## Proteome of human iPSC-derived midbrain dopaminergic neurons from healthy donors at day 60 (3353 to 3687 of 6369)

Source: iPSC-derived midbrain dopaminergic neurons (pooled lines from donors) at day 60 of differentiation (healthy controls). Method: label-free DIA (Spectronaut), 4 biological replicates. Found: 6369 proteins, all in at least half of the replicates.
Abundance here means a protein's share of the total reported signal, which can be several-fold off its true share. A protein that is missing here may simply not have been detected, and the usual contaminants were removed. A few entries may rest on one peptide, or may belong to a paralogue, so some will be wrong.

| rank | gene | amount (ppm) |
| --- | --- | --- |
| 3353 | CNIH4 | 33 |
| 3354 | C1orf122 | 33 |
| 3355 | NCBP2 | 33 |
| 3356 | TMED8 | 33 |
| 3357 | CNOT3 | 33 |
| 3358 | CBS | 33 |
| 3359 | TOMM34 | 33 |
| 3360 | SMYD3 | 33 |
| 3361 | METAP2 | 33 |
| 3362 | ZC3HAV1L | 33 |
| 3363 | STAT2 | 33 |
| 3364 | TTC9C | 33 |
| 3365 | ADO | 33 |
| 3366 | NUP155 | 33 |
| 3367 | SRCIN1 | 33 |
| 3368 | CPLX2 | 33 |
| 3369 | KLHL41 | 33 |
| 3370 | FBL | 33 |
| 3371 | CHMP4A | 33 |
| 3372 | PSPH | 33 |
| 3373 | PITPNM1 | 33 |
| 3374 | MYL6B | 33 |
| 3375 | RABAC1 | 33 |
| 3376 | MCCC1 | 33 |
| 3377 | RRAGA | 33 |
| 3378 | PIR | 33 |
| 3379 | RAB20 | 33 |
| 3380 | TMBIM6 | 33 |
| 3381 | RNF114 | 33 |
| 3382 | RGS7 | 33 |
| 3383 | SRPK2 | 33 |
| 3384 | BORCS7 | 33 |
| 3385 | GRWD1 | 33 |
| 3386 | WASHC4 | 33 |
| 3387 | PACC1 | 33 |
| 3388 | CLSTN1 | 33 |
| 3389 | MRPL28 | 33 |
| 3390 | THOC3 | 33 |
| 3391 | CBARP | 33 |
| 3392 | POLDIP2 | 33 |
| 3393 | GJA1 | 32 |
| 3394 | CMC4 | 32 |
| 3395 | RETREG2 | 32 |
| 3396 | SLC4A8 | 32 |
| 3397 | AKT1 | 32 |
| 3398 | SLC37A3 | 32 |
| 3399 | NUP54 | 32 |
| 3400 | RABGGTB | 32 |
| 3401 | CNTNAP5 | 32 |
| 3402 | CMC2 | 32 |
| 3403 | NT5C3A | 32 |
| 3404 | KCTD8 | 32 |
| 3405 | GLIPR2 | 32 |
| 3406 | LPAR1 | 32 |
| 3407 | SPTLC2 | 32 |
| 3408 | PTK2 | 32 |
| 3409 | TRIM32 | 32 |
| 3410 | TTC19 | 32 |
| 3411 | TOR1AIP2 | 32 |
| 3412 | CHMP3 | 32 |
| 3413 | SNAP23 | 32 |
| 3414 | GID8 | 32 |
| 3415 | MRPS2 | 32 |
| 3416 | AGPAT4 | 32 |
| 3417 | TMX2 | 32 |
| 3418 | DAP3 | 32 |
| 3419 | EMC7 | 32 |
| 3420 | MCM5 | 32 |
| 3421 | SPART | 32 |
| 3422 | LUC7L3 | 32 |
| 3423 | NRIP2 | 32 |
| 3424 | ZFR | 32 |
| 3425 | ARMT1 | 32 |
| 3426 | FADS1 | 32 |
| 3427 | GAK | 32 |
| 3428 | RABL3 | 32 |
| 3429 | ABHD6 | 32 |
| 3430 | NDUFB1 | 32 |
| 3431 | SMAD4 | 32 |
| 3432 | TSPAN13 | 32 |
| 3433 | OLFML1 | 32 |
| 3434 | ANPEP | 32 |
| 3435 | CHCHD6 | 32 |
| 3436 | CREB1 | 32 |
| 3437 | SCRIB | 32 |
| 3438 | YIPF5 | 32 |
| 3439 | MB21D2 | 32 |
| 3440 | PLSCR3 | 32 |
| 3441 | STARD3 | 32 |
| 3442 | RPL19 | 31 |
| 3443 | TRAM1 | 31 |
| 3444 | SSBP3 | 31 |
| 3445 | P2RX4 | 31 |
| 3446 | STRN4 | 31 |
| 3447 | NQO1 | 31 |
| 3448 | SNX18 | 31 |
| 3449 | DPAGT1 | 31 |
| 3450 | HS1BP3 | 31 |
| 3451 | FNBP1 | 31 |
| 3452 | STK26 | 31 |
| 3453 | BCR | 31 |
| 3454 | CRBN | 31 |
| 3455 | EIF1 | 31 |
| 3456 | HS2ST1 | 31 |
| 3457 | YES1 | 31 |
| 3458 | EMC10 | 31 |
| 3459 | RBM10 | 31 |
| 3460 | TMEM167B | 31 |
| 3461 | NEU1 | 31 |
| 3462 | SCD5 | 31 |
| 3463 | BNIP1 | 31 |
| 3464 | VLDLR | 31 |
| 3465 | CCDC93 | 31 |
| 3466 | VPS51 | 31 |
| 3467 | ANTXR1 | 31 |
| 3468 | PLTP | 31 |
| 3469 | SLIT1 | 31 |
| 3470 | PPP2R2D | 31 |
| 3471 | RRAS2 | 31 |
| 3472 | CDK2AP1 | 31 |
| 3473 | WASF2 | 31 |
| 3474 | DOCK1 | 31 |
| 3475 | ABLIM3 | 31 |
| 3476 | ROBO2 | 31 |
| 3477 | PPFIA2 | 31 |
| 3478 | ACBD6 | 31 |
| 3479 | DPY19L1 | 31 |
| 3480 | PAXX | 31 |
| 3481 | JAM2 | 30 |
| 3482 | DNAJA3 | 30 |
| 3483 | CELSR2 | 30 |
| 3484 | MATN3 | 30 |
| 3485 | S100P | 30 |
| 3486 | MRPL54 | 30 |
| 3487 | RIPK1 | 30 |
| 3488 | RP2 | 30 |
| 3489 | CYP1B1 | 30 |
| 3490 | CAPN5 | 30 |
| 3491 | ASH2L | 30 |
| 3492 | GSTM1 | 30 |
| 3493 | CYGB | 30 |
| 3494 | SCFD2 | 30 |
| 3495 | NPC1 | 30 |
| 3496 | LONRF2 | 30 |
| 3497 | MRPL43 | 30 |
| 3498 | SLC25A20 | 30 |
| 3499 | FUNDC1 | 30 |
| 3500 | ARMC6 | 30 |
| 3501 | PDP1 | 30 |
| 3502 | SDF2L1 | 30 |
| 3503 | EIF2A | 30 |
| 3504 | EIF3C | 30 |
| 3505 | HRH4 | 30 |
| 3506 | SHPK | 30 |
| 3507 | GPC4 | 30 |
| 3508 | IQSEC1 | 30 |
| 3509 | TBC1D5 | 30 |
| 3510 | ABCF3 | 30 |
| 3511 | OXA1L | 30 |
| 3512 | ARMCX1 | 30 |
| 3513 | PLXNC1 | 30 |
| 3514 | GNB5 | 30 |
| 3515 | ERGIC2 | 30 |
| 3516 | TPGS1 | 30 |
| 3517 | IGF1 | 30 |
| 3518 | GPR50 | 30 |
| 3519 | KPNA4 | 30 |
| 3520 | PRPF4 | 30 |
| 3521 | CERS2 | 30 |
| 3522 | MRPS9 | 30 |
| 3523 | USP24 | 30 |
| 3524 | NUP160 | 30 |
| 3525 | LDAH | 30 |
| 3526 | TK2 | 30 |
| 3527 | CEP41 | 30 |
| 3528 | TRIM36 | 30 |
| 3529 | EFNB1 | 30 |
| 3530 | MAN1B1 | 30 |
| 3531 | GRID2IP | 30 |
| 3532 | STX18 | 30 |
| 3533 | RCAN1 | 30 |
| 3534 | CD46 | 30 |
| 3535 | TMED5 | 30 |
| 3536 | RAB3IL1 | 30 |
| 3537 | SEZ6L | 30 |
| 3538 | RABGEF1 | 30 |
| 3539 | BAIAP2 | 30 |
| 3540 | GTF2F2 | 30 |
| 3541 | SAFB | 30 |
| 3542 | ATP2B3 | 30 |
| 3543 | DGLUCY | 30 |
| 3544 | PYURF | 30 |
| 3545 | RELA | 30 |
| 3546 | IRF2BP1 | 30 |
| 3547 | C2CD4C | 29 |
| 3548 | MRPS33 | 29 |
| 3549 | SORBS3 | 29 |
| 3550 | TFPI2 | 29 |
| 3551 | ZNRD2 | 29 |
| 3552 | PRRX2 | 29 |
| 3553 | SNX30 | 29 |
| 3554 | RCC1 | 29 |
| 3555 | SGPL1 | 29 |
| 3556 | KLC4 | 29 |
| 3557 | OPCML | 29 |
| 3558 | MRE11 | 29 |
| 3559 | UMPS | 29 |
| 3560 | FAM114A2 | 29 |
| 3561 | PRELP | 29 |
| 3562 | HECTD1 | 29 |
| 3563 | ARIH1 | 29 |
| 3564 | KPNA2 | 29 |
| 3565 | SEC24B | 29 |
| 3566 | ARFIP2 | 29 |
| 3567 | ADSS1 | 29 |
| 3568 | BAG3 | 29 |
| 3569 | NPM3 | 29 |
| 3570 | CD320 | 29 |
| 3571 | PDE4B | 29 |
| 3572 | PLEKHA5 | 29 |
| 3573 | ECM1 | 29 |
| 3574 | SCRN3 | 29 |
| 3575 | RAB33B | 29 |
| 3576 | GCA | 29 |
| 3577 | CCDC184 | 29 |
| 3578 | PPP1R9A | 29 |
| 3579 | AP1S2 | 29 |
| 3580 | IGSF3 | 29 |
| 3581 | ENO3 | 29 |
| 3582 | STX16 | 29 |
| 3583 | CLCN7 | 29 |
| 3584 | SENP8 | 29 |
| 3585 | MACROH2A2 | 29 |
| 3586 | KSR1 | 29 |
| 3587 | MRPL24 | 29 |
| 3588 | STX17 | 29 |
| 3589 | CA2 | 29 |
| 3590 | BCL2L1 | 29 |
| 3591 | MSH6 | 29 |
| 3592 | DDX46 | 29 |
| 3593 | CD44 | 29 |
| 3594 | TIMP3 | 29 |
| 3595 | GSTT2/GSTT2B | 29 |
| 3596 | EIF5B | 29 |
| 3597 | PLA2G2A | 29 |
| 3598 | ITM2B | 29 |
| 3599 | POLDIP3 | 29 |
| 3600 | NKIRAS2 | 29 |
| 3601 | HMBS | 29 |
| 3602 | ZC3HAV1 | 29 |
| 3603 | ADAP1 | 29 |
| 3604 | EIPR1 | 29 |
| 3605 | TRAPPC5 | 29 |
| 3606 | BUD31 | 28 |
| 3607 | TPMT | 28 |
| 3608 | MOSPD2 | 28 |
| 3609 | GRSF1 | 28 |
| 3610 | SLC35E1 | 28 |
| 3611 | LPCAT4 | 28 |
| 3612 | TNS3 | 28 |
| 3613 | DDX50 | 28 |
| 3614 | SLFN5 | 28 |
| 3615 | DICER1 | 28 |
| 3616 | SPOCK1 | 28 |
| 3617 | CFAP298 | 28 |
| 3618 | CAMK4 | 28 |
| 3619 | SLC7A14 | 28 |
| 3620 | ASIC1 | 28 |
| 3621 | RAPGEF5 | 28 |
| 3622 | RAB24 | 28 |
| 3623 | GALK2 | 28 |
| 3624 | NDUFA7 | 28 |
| 3625 | VPS33A | 28 |
| 3626 | ELP2 | 28 |
| 3627 | VAMP1 | 28 |
| 3628 | ZC3H4 | 28 |
| 3629 | SMPD3 | 28 |
| 3630 | OGDHL | 28 |
| 3631 | LMBRD2 | 28 |
| 3632 | PROS1 | 28 |
| 3633 | MRPS25 | 28 |
| 3634 | SRGAP3 | 28 |
| 3635 | NPTXR | 28 |
| 3636 | WASF1 | 28 |
| 3637 | NLGN4X | 28 |
| 3638 | MACROD2 | 28 |
| 3639 | SEPTIN10 | 28 |
| 3640 | SVBP | 28 |
| 3641 | FAM118B | 28 |
| 3642 | YIF1B | 28 |
| 3643 | PLXNA3 | 28 |
| 3644 | NOTCH2 | 28 |
| 3645 | BCAP29 | 28 |
| 3646 | Mgu | 28 |
| 3647 | WRNIP1 | 28 |
| 3648 | AKAP8L | 28 |
| 3649 | HSPBP1 | 28 |
| 3650 | RAB27B | 28 |
| 3651 | RAB30 | 28 |
| 3652 | EFL1 | 28 |
| 3653 | TBXT | 28 |
| 3654 | KIF21B | 28 |
| 3655 | UBE2H | 28 |
| 3656 | DNAJB4 | 28 |
| 3657 | MARVELD1 | 28 |
| 3658 | DARS2 | 28 |
| 3659 | CCZ1B/CCZ1 | 27 |
| 3660 | GLTP | 27 |
| 3661 | RNF20 | 27 |
| 3662 | TJP1 | 27 |
| 3663 | SLAIN2 | 27 |
| 3664 | CCDC43 | 27 |
| 3665 | TUSC2 | 27 |
| 3666 | DIS3L2 | 27 |
| 3667 | RAP2A | 27 |
| 3668 | TBRG4 | 27 |
| 3669 | PLD1 | 27 |
| 3670 | IFIT5 | 27 |
| 3671 | SERPINB1 | 27 |
| 3672 | VPS35L | 27 |
| 3673 | CAMSAP1 | 27 |
| 3674 | SLC25A25 | 27 |
| 3675 | COMMD5 | 27 |
| 3676 | FMNL2 | 27 |
| 3677 | NUP58 | 27 |
| 3678 | STAMBP | 27 |
| 3679 | DPP10 | 27 |
| 3680 | GTF2A2 | 27 |
| 3681 | ADGRL3 | 27 |
| 3682 | METAP1 | 27 |
| 3683 | SRSF4 | 27 |
| 3684 | DIS3 | 27 |
| 3685 | HDAC2 | 27 |
| 3686 | ETFDH | 27 |
| 3687 | NARS2 | 27 |